== Bacteroides thetaiotaomicron BT_0219 Thioredoxin C-2 ==

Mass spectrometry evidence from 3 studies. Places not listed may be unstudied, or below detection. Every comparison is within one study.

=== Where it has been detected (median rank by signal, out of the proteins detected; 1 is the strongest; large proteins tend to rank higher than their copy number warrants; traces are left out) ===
* cultured cells (Bacteroides thetaiotaomicron with Agathobacter rectalis); no. 430 of 2000 (1 study)
* cultured cells; no. 620 of 2000 (3 studies, 280 to 1400)

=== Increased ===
* Bacteroides thetaiotaomicron grown anaerobically in mGAM medium | co-culture with Agathobacter rectalis vs mono-culture | 1.7-fold (n=4)
* whole cells of Bacteroides thetaiotaomicron VPI-5482 | BT1221 (G6PDH) deletion vs wild type | 5.4-fold (n=6)
* whole cells of Bacteroides thetaiotaomicron VPI-5482 | rokA (glucokinase) deletion vs wild type | 5.8-fold (n=5)
* whole cells of Bacteroides thetaiotaomicron VPI-5482 | rokA deletion in ppGpp0 background vs ppGpp0 alone | 2-fold (n=6)

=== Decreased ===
* Bacteroides thetaiotaomicron VPI-5482 cultures in minimal medium | soy protein vs glucose as sole carbon source | 1.8-fold (n=3)
* whole cells of Bacteroides thetaiotaomicron VPI-5482 | ppGpp0 in rokA deletion vs rokA deletion alone | 2.2-fold (n=5)